## Os01g0716500 (Embryonic abundant protein-like) in Oryza sativa

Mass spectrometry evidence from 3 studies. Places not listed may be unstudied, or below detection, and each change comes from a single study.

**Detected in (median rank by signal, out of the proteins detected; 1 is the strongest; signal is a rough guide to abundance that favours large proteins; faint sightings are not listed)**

leaf: no. 1800 of 7700 (2 studies, 1700 to 1800)
cultured cells: no. 1200 of 1900 (1 study)
seed: no. 2600 of 6000 (1 study)

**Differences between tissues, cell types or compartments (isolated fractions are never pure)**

Oryza sativa; seed vs leaf: 1.7-fold lower (n=3)